Title: Metabolites identified in feces of captive cheetahs (Acinonyx jubatus) fed a beef-only diet

Feces from captive cheetahs kept on a beef-only diet were extracted with methanol and analysed by reversed-phase liquid chromatography coupled to tandem mass spectrometry in positive ion mode. Compounds were named by matching their fragmentation spectra to reference libraries, so only a small share of the fecal metabolome receives a name. Cheetahs are strict carnivores, and the collection was gathered as part of work on diet and liver necrosis in this species.

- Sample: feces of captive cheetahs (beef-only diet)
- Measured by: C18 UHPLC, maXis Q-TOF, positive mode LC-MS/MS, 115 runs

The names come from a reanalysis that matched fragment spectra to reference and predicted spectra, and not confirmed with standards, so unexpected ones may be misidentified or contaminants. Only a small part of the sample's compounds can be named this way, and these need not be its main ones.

compound	runs_identified_in
Tryptophan	115/115
Tyrosine	95/115
12-Ketolithocholic acid	93/115
Trihydroxycholestanoic acid	71/115
Riboflavin	68/115
Lumichrome	54/115
Cholic acid	43/115
S-Adenosylmethionine	17/115
5'-Methylthioinosine	14/115
Adenine	14/115
Lithocholic acid	14/115
Tyrosyl-proline	13/115
3a-7,12-Diketo-cholanic acid	11/115
N6-Threonylcarbamoyladenosine	11/115
Phenylalanine	10/115
Glycocholic acid	9/115
Valylproline	8/115
Kynurenine	7/115
Thiamine	7/115

Bile acids are prominent: cholic acid and its glycine conjugate appear alongside lithocholic acid and oxidized forms such as 12-ketolithocholic acid. Cholic acid and glycocholic acid are primary bile acids made by the host, while lithocholic acid and its oxidized forms are secondary bile acids produced when gut bacteria deconjugate and modify host bile acids. Riboflavin is present together with lumichrome, a product of its breakdown, and the aromatic amino acids occur with kynurenine, a product of tryptophan metabolism.